# Proteins released by washing bovine rod disc membranes

While isolating rod outer segment disc membranes from cow retinas, the membranes were washed with an isotonic buffer. This partly removed soluble proteins and those loosely bound to the membrane surface, and the wash was kept as a separate fraction. It carries peripheral proteins of phototransduction, including the rod phosphodiesterase PDE6 that hydrolyses cGMP after light activates transducin. PDE6 is also an off-target of PDE5 inhibitors such as sildenafil.

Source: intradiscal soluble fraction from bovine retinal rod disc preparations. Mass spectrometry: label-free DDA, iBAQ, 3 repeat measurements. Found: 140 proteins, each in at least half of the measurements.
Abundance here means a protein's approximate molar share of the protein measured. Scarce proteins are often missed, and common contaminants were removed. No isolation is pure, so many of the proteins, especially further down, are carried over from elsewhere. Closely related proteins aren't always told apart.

1. GNGT1 Guanine nucleotide-binding protein G(T) subunit gamma-T1 | 300000 ppm, known location: cell membrane
2. GNAT1 Guanine nucleotide-binding protein G(t) subunit alpha-1 | 220000 ppm, known location: cell projection and cilium
3. PDE6G Retinal rod rhodopsin-sensitive cGMP 3',5'-cyclic phosphodiesterase subunit gamma | 130000 ppm
4. GNB1 Guanine nucleotide-binding protein G(I)/G(S)/G(T) subunit beta-1 | 130000 ppm
5. PDE6B Rod cGMP-specific 3',5'-cyclic phosphodiesterase subunit beta | 43000 ppm, known location: membrane and cell projection
6. RCVRN Recoverin | 29000 ppm, known location: photoreceptor inner segment and cell projection
7. PDE6A Rod cGMP-specific 3',5'-cyclic phosphodiesterase subunit alpha | 21000 ppm, known location: cell membrane and cell projection
8. CNGB1 Cyclic nucleotide-gated channel beta-1 | 12000 ppm, known location: membrane
9. TUBB4B Tubulin beta-4B chain | 11000 ppm, known location: cytoplasm and cytoskeleton
10. P81947 Tubulin alpha-1B chain | 9700 ppm, known location: cytoplasm and cytoskeleton
11. TUBA1D Tubulin alpha-1D chain | 8200 ppm, known location: cytoplasm and cytoskeleton
12. ENO1 Alpha-enolase | 6500 ppm, known location: cytoplasm and cell membrane
13. ACTG1 Actin, cytoplasmic 2 | 6100 ppm, known location: cytoplasm and cytoskeleton
14. CKB Creatine kinase B-type | 5100 ppm, known location: cytoplasm and cytosol
15. GLUL Glutamine synthetase | 4500 ppm, known location: cytoplasm and cytosol
16. GRK1 Rhodopsin kinase GRK1 | 4100 ppm, known location: membrane and cell projection
17. CALM Calmodulin | 3100 ppm, known location: cytoplasm and cytoskeleton
18. GAPDH Glyceraldehyde-3-phosphate dehydrogenase | 3000 ppm, known location: cytoplasm and cytosol
19. S100B Protein S100-B | 3000 ppm, known location: cytoplasm and nucleus
20. GNGT2 Guanine nucleotide-binding protein G(I)/G(S)/G(O) subunit gamma-T2 | 2700 ppm, known location: cell membrane
21. RHOA Transforming protein RhoA | 2500 ppm, known location: cell membrane and cytoplasm
22. PDE6C Cone cGMP-specific 3',5'-cyclic phosphodiesterase subunit alpha' | 2300 ppm, known location: cell membrane
23. GNAO1 Guanine nucleotide-binding protein G(o) subunit alpha | 2300 ppm, known location: cell membrane and membrane
24. HSPA8 Heat shock cognate 71 kDa protein | 2100 ppm, known location: cytoplasm and melanosome
25. SAG S-arrestin | 2000 ppm, known location: cell projection and cilium
26. YWHAE 14-3-3 protein epsilon | 1800 ppm, known location: nucleus and cytoplasm
27. RAB3A Ras-related protein Rab-3A | 1500 ppm, known location: cytoplasm and cytosol
28. TUBB5 Tubulin beta-5 chain | 1400 ppm, known location: cytoplasm and cytoskeleton
29. ANXA4 Annexin A4 | 1300 ppm, known location: zymogen granule membrane
30. S100A1 Protein S100-A1 | 1100 ppm, known location: cytoplasm and sarcoplasmic reticulum
31. RBP3 Retinol-binding protein 3 | 1000 ppm, known location: secreted and extracellular space
32. GNAT2 Guanine nucleotide-binding protein G(t) subunit alpha-2 | 1000 ppm, known location: cell projection and cilium
33. LGALS1 Galectin-1 | 1000 ppm, known location: secreted and extracellular space
34. LDHB L-lactate dehydrogenase B chain | 980 ppm, known location: cytoplasm and mitochondrion
35. RLBP1 Retinaldehyde-binding protein 1 | 930 ppm, known location: cytoplasm
36. NCALD Neurocalcin-delta | 750 ppm
37. HSP90AA1 Heat shock protein HSP 90-alpha | 750 ppm, known location: nucleus and cytoplasm
38. VIM Vimentin | 720 ppm, known location: cytoplasm and cytoskeleton
39. LDHA L-lactate dehydrogenase A chain | 630 ppm, known location: cytoplasm
40. MDH1 Malate dehydrogenase, cytoplasmic | 630 ppm, known location: cytoplasm and cytosol
41. TPI1 Triosephosphate isomerase | 600 ppm, known location: cytoplasm
42. PGAM1 Phosphoglycerate mutase 1 | 590 ppm
43. YWHAZ 14-3-3 protein zeta/delta | 570 ppm, known location: cytoplasm and melanosome
44. HSPB1 Heat shock protein beta-1 | 530 ppm, known location: cytoplasm and nucleus
45. GNG2 Guanine nucleotide-binding protein G(I)/G(S)/G(O) subunit gamma-2 | 460 ppm, known location: cell membrane
46. TUBB2B Tubulin beta-2B chain | 410 ppm, known location: cytoplasm and cytoskeleton
47. RAB6B Ras-related protein Rab-6B | 410 ppm, known location: Golgi and endoplasmic reticulum
48. MDH2 Malate dehydrogenase, mitochondrial | 400 ppm, known location: mitochondrion
49. PSAP Prosaposin | 390 ppm, known location: lysosome and secreted
50. PARK7 Parkinson disease protein 7 homolog | 390 ppm, known location: cell membrane and cytoplasm
51. PDC Phosducin | 380 ppm, known location: cytoplasm and cytosol
52. VSNL1 Visinin-like protein 1 | 380 ppm
53. SYT1 Synaptotagmin-1 | 360 ppm, seen in 2 of 3, known location: cytoplasmic vesicle and secretory vesicle membrane
54. HBA Hemoglobin subunit alpha | 350 ppm
55. ATP5F1B ATP synthase F(1) complex catalytic subunit beta, mitochondrial | 340 ppm, known location: mitochondrion
56. HSPE1 10 kDa heat shock protein, mitochondrial | 330 ppm, known location: mitochondrion
57. MARCKS Myristoylated alanine-rich C-kinase substrate | 330 ppm, known location: cell membrane and cytoplasm
58. SOD1 Superoxide dismutase [Cu-Zn] | 300 ppm, known location: cytoplasm and nucleus
59. ATP5PO ATP synthase peripheral stalk subunit OSCP, mitochondrial | 290 ppm, seen in 2 of 3, known location: mitochondrion
60. YWHAQ 14-3-3 protein theta | 280 ppm, known location: cytoplasm
61. GUCA1A Guanylyl cyclase-activating protein 1 | 270 ppm, known location: membrane and photoreceptor inner segment
62. EEF1A1/EEF1A2 Elongation factor 1-alpha 1 | 270 ppm, known location: cytoplasm and nucleus
63. DPYSL2 Dihydropyrimidinase-related protein 2 | 260 ppm, known location: cytoplasm and cytosol
64. STOML2 Stomatin-like protein 2, mitochondrial | 260 ppm, seen in 2 of 3, known location: cell membrane and mitochondrion
65. RPS25 Small ribosomal subunit protein eS25 | 260 ppm, seen in 2 of 3, known location: cytoplasm
66. TUBB3 Tubulin beta-3 chain | 250 ppm, known location: cytoplasm and cytoskeleton
67. HSPD1 60 kDa heat shock protein, mitochondrial | 250 ppm, known location: mitochondrion
68. GSTM1 Glutathione S-transferase Mu 1 | 230 ppm, known location: cytoplasm
69. MSN/RDX Moesin | 230 ppm, known location: cell membrane and cytoplasm
70. CS Citrate synthase, mitochondrial | 220 ppm, seen in 2 of 3, known location: mitochondrion
71. RPLP2 Large ribosomal subunit protein P2 | 210 ppm
72. CALB2 Calretinin | 200 ppm, known location: synapse and cell projection
73. HSPA9 Stress-70 protein, mitochondrial | 200 ppm, known location: mitochondrion and nucleus
74. RAB3C Ras-related protein Rab-3C | 190 ppm, seen in 2 of 3, known location: cell membrane
75. H1-2/H1-3/H1-1 Histone H1.2 | 190 ppm, known location: nucleus and chromosome
76. PGK1 Phosphoglycerate kinase 1 | 180 ppm, known location: cytoplasm and cytosol
77. NDUFS1 NADH-ubiquinone oxidoreductase 75 kDa subunit, mitochondrial | 180 ppm, seen in 2 of 3, known location: mitochondrion
78. PRDX2 Peroxiredoxin-2 | 180 ppm, known location: cytoplasm
79. NPM1 Nucleophosmin | 160 ppm, known location: nucleus and nucleolus
80. GOT1 Aspartate aminotransferase, cytoplasmic | 150 ppm, known location: cytoplasm
81. ARF1/ARF3/ARF2 ADP-ribosylation factor 1 | 150 ppm, seen in 2 of 3, known location: Golgi and synapse
82. ANP32A Acidic leucine-rich nuclear phosphoprotein 32 family member A | 140 ppm, seen in 2 of 3, known location: nucleus and cytoplasm
83. YWHAB 14-3-3 protein beta/alpha | 140 ppm, known location: cytoplasm and melanosome
84. HPCAL1 Hippocalcin-like protein 1 | 140 ppm, known location: membrane
85. PPIA Peptidyl-prolyl cis-trans isomerase A | 140 ppm, known location: cytoplasm and secreted
86. TUBA4A Tubulin alpha-4A chain | 140 ppm, known location: cytoplasm and cytoskeleton
87. GFAP Glial fibrillary acidic protein | 130 ppm, known location: cytoplasm
88. MINDY1 Ubiquitin carboxyl-terminal hydrolase MINDY-1 | 130 ppm
89. ARL3 ADP-ribosylation factor-like protein 3 | 130 ppm, seen in 2 of 3, known location: Golgi and cytoplasm
90. ALDH2 Aldehyde dehydrogenase, mitochondrial | 120 ppm, seen in 2 of 3, known location: mitochondrion
91. TUBB4A Tubulin beta-4A chain | 120 ppm, known location: cytoplasm and cytoskeleton
92. SNCB/SNCA Beta-synuclein | 120 ppm, seen in 2 of 3, known location: cytoplasm
93. YWHAG 14-3-3 protein gamma | 120 ppm, known location: cytoplasm and cytosol
94. PDHB Pyruvate dehydrogenase E1 component subunit beta, mitochondrial | 120 ppm, seen in 2 of 3, known location: mitochondrion
95. PPA1 Inorganic pyrophosphatase | 120 ppm, seen in 2 of 3, known location: cytoplasm
96. GUCA1B Guanylyl cyclase-activating protein 2 | 110 ppm, known location: cell membrane and photoreceptor inner segment
97. NAPA Alpha-soluble NSF attachment protein | 110 ppm, seen in 2 of 3, known location: cell membrane
98. PEBP1 Phosphatidylethanolamine-binding protein 1 | 110 ppm, seen in 2 of 3, known location: cytoplasm
99. FABP5 Fatty acid-binding protein 5 | 100 ppm, seen in 2 of 3, known location: cytoplasm and nucleus
100. DDAH1 N(G),N(G)-dimethylarginine dimethylaminohydrolase 1 | 100 ppm, seen in 2 of 3
101. SYP Synaptophysin | 96 ppm, seen in 2 of 3, known location: cytoplasmic vesicle and secretory vesicle
102. DLST Dihydrolipoyllysine-residue succinyltransferase component of 2-oxoglutarate dehydrogenase complex, mitochondrial | 96 ppm, known location: mitochondrion and nucleus
103. HSP90AB1 Heat shock protein HSP 90-beta | 90 ppm, seen in 2 of 3, known location: cytoplasm and melanosome
104. PRDX5 Peroxiredoxin-5, mitochondrial | 89 ppm, seen in 2 of 3, known location: mitochondrion and cytoplasm
105. SOD2 Superoxide dismutase [Mn], mitochondrial | 83 ppm, seen in 2 of 3, known location: mitochondrion
106. CLTC Clathrin heavy chain 1 | 79 ppm, known location: cytoplasmic vesicle membrane and membrane
107. HSP90B1 Endoplasmin | 78 ppm, known location: endoplasmic reticulum and sarcoplasmic reticulum lumen
108. IDH3A Isocitrate dehydrogenase [NAD] subunit alpha, mitochondrial | 77 ppm, known location: mitochondrion
109. GCSH Glycine cleavage system H protein, mitochondrial | 76 ppm, seen in 2 of 3, known location: mitochondrion
110. PDIA3 Protein disulfide-isomerase A3 | 73 ppm, known location: endoplasmic reticulum and melanosome
111. CKMT1 Creatine kinase U-type, mitochondrial | 68 ppm, seen in 2 of 3, known location: mitochondrion
112. ALB Albumin | 68 ppm, known location: secreted
113. YWHAH 14-3-3 protein eta | 65 ppm, known location: cytoplasm
114. RPS3A Small ribosomal subunit protein eS1 | 63 ppm, known location: cytoplasm and nucleus
115. RAP1A Ras-related protein Rap-1A | 61 ppm, seen in 2 of 3, known location: cell membrane and cytoplasm
116. CA2 Carbonic anhydrase 2 | 56 ppm, seen in 2 of 3, known location: cytoplasm and cell membrane
117. PRKAR2A cAMP-dependent protein kinase type II-alpha regulatory subunit | 55 ppm, seen in 2 of 3, known location: cytoplasm and cell membrane
118. UNC119 Protein unc-119 homolog A | 53 ppm, seen in 2 of 3, known location: cytoplasm and cytoskeleton
119. HIBADH 3-hydroxyisobutyrate dehydrogenase, mitochondrial | 51 ppm, seen in 2 of 3, known location: mitochondrion
120. GET3 ATPase GET3 | 51 ppm, seen in 2 of 3, known location: cytoplasm and endoplasmic reticulum
121. ATP6V1B2 V-type proton ATPase subunit B, brain isoform | 46 ppm, seen in 2 of 3, known location: apical cell membrane and melanosome
122. CDC42 Cell division control protein 42 homolog | 46 ppm, known location: cell membrane and midbody
123. PRKCA Protein kinase C alpha type | 45 ppm, known location: cytoplasm and cell membrane
124. RPE65 Retinoid isomerohydrolase | 45 ppm, seen in 2 of 3, known location: cytoplasm and cell membrane
125. CAMK2D Calcium/calmodulin-dependent protein kinase type II subunit delta | 45 ppm, seen in 2 of 3, known location: cell membrane and sarcolemma
126. PRDX3 Thioredoxin-dependent peroxide reductase, mitochondrial | 43 ppm, seen in 2 of 3, known location: mitochondrion and cytoplasm
127. CALR Calreticulin | 41 ppm, known location: endoplasmic reticulum and cytoplasm
128. IVD Isovaleryl-CoA dehydrogenase, mitochondrial | 40 ppm, seen in 2 of 3, known location: mitochondrion
129. VCP Transitional endoplasmic reticulum ATPase | 34 ppm, seen in 2 of 3, known location: cytoplasm and cytosol
130. PPP3CA Protein phosphatase 3 catalytic subunit alpha | 31 ppm, seen in 2 of 3, known location: cytoplasm and cell membrane
131. ATP1A2 Sodium/potassium-transporting ATPase subunit alpha-2 | 31 ppm, known location: membrane and cell membrane
132. SUCLA2 Succinate--CoA ligase [ADP-forming] subunit beta, mitochondrial | 29 ppm, seen in 2 of 3, known location: mitochondrion
133. GOT2 Aspartate aminotransferase, mitochondrial | 26 ppm, seen in 2 of 3, known location: mitochondrion and cell membrane
134. HSPA5 Endoplasmic reticulum chaperone BiP | 25 ppm, seen in 2 of 3, known location: endoplasmic reticulum and melanosome
135. OAT Ornithine aminotransferase, mitochondrial | 21 ppm, seen in 2 of 3, known location: mitochondrion
136. RPS2 Small ribosomal subunit protein uS5 | 18 ppm, seen in 2 of 3, known location: cytoplasm and nucleus
137. ANXA6 Annexin A6 | 15 ppm, seen in 2 of 3, known location: cytoplasm and melanosome
138. HSPA1A/HSPA1B Heat shock 70 kDa protein 1A | 15 ppm, seen in 2 of 3, known location: cytoplasm and nucleus
139. MAP4 Microtubule-associated protein 4 | 15 ppm, seen in 2 of 3, known location: cytoplasm and cytoskeleton
140. ATP6V1A V-type proton ATPase catalytic subunit A | 12 ppm, seen in 2 of 3, known location: cytoplasm and cytosol

Values are shares of the total protein signal, not absolute amounts. The transducin subunits (alpha, beta and gamma) and the rod PDE6 subunits rank near the top, together with recoverin and rhodopsin kinase GRK1, which are regulators of the light response. The cone counterparts PDE6C and the cone transducin alpha are present at low levels. Retinol-binding protein 3 and retinaldehyde-binding protein 1 come from outside the rod outer segment, from the interphotoreceptor matrix and supporting cells.